== Myo15b – Myosin XVB, Mus musculus [I7HPW8] ==

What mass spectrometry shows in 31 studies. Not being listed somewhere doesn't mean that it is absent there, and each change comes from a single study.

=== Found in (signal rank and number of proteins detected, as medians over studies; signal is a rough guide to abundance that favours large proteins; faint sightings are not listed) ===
• ileum | no. 280 of 6100 (1 study)
• small intestine epithelium | no. 350 of 4900 (1 study)
• proximal colon | no. 400 of 5900 (1 study)
• distal colon | no. 490 of 6000 (1 study)
• feces (microbial community with Mus musculus) | no. 200 of 750 (1 study)
• intestinal crypts | no. 730 of 4100 (1 study)
• intestine | no. 920 of 6000 (4 studies, 510 to 1500)
• MIN6 cells | no. 1100 of 8300 (1 study)
• colonic mucus | no. 540 of 1500 (1 study)
• intestinal epithelial cells | no. 1400 of 7300 (1 study)
• small intestine | no. 1200 of 5200 (1 study)
• large intestine | no. 1500 of 7300 (1 study)
• kidney tubules | no. 1600 of 6100 (2 studies, 460 to 2700)
• colon | no. 1500 of 3400 (5 studies, 1300 to 2400)
• AML12 cells | no. 1700 of 3700 (1 study)
• skeletal muscle | no. 2000 of 4600 (1 study)
• pancreatic cancer cells | no. 3700 of 7100 (1 study)
• iKras PDAC cells | no. 3200 of 5100 (1 study)
• kidney | no. 4100 of 7900 (5 studies, 2800 to 4500)
• blood progenitor cells | no. 4400 of 8300 (1 study)
• pancreas | no. 4400 of 7900 (1 study)
• liver | no. 5300 of 11000 (1 study)
• brain | no. 6100 of 11000 (1 study)

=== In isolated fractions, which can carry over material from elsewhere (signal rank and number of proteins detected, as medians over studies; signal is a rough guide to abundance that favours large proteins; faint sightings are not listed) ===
• intestinal organoids, mitochondria | no. 360 of 2700 (1 study)
• intestine, integral membranes | no. 540 of 1900 (1 study)
• kidney, nuclear extract | no. 1600 of 7200 (1 study)

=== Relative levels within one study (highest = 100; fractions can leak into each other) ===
• kidney 100, liver 32, brain 23
• small intestine 100, large intestine 88, kidney 38, stomach 10

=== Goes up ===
• conditioned medium of cultured pancreatic cancer cells derived from KPCP mouse tumors; BB94 vs DMSO: 1.7x (n=3)

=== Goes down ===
• pancreas of mice; cerulein-induced acute pancreatitis vs sham: 1.8x (n=6)

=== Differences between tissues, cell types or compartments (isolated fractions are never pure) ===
• Mus musculus; kidney vs brain: 4.2x higher (n=2)
• Mus musculus nuclear extract; kidney vs liver, ZT4: quantified only in Kidney ZT4 (n=3)
• Mus musculus nuclear extract; kidney vs liver, ZT7: quantified only in Kidney ZT7 (n=3)
• Mus musculus nuclear extract; kidney vs liver, ZT10: quantified only in Kidney ZT10 (n=3)
• Mus musculus; liver vs brain: 1.4x higher (n=2)

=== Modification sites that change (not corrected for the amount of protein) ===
• S518 phosphorylation (F6V1P1): mouse Ba/F3 pro-B cells expressing JAK2; JAK2 V617F vs wild-type JAK2, both untreated: quantified only in V617F untreated (n=4)
• T559 phosphorylation (F6V1P1): mouse Ba/F3 pro-B cells expressing JAK2; JAK2 V617F vs wild-type JAK2, both untreated: 2.7x lower (n=4)
• T559 phosphorylation (F6V1P1): mouse Ba/F3 pro-B cells expressing JAK2; ruxolitinib and EPO vs EPO alone, wild-type JAK2: 3.3x lower (n=4)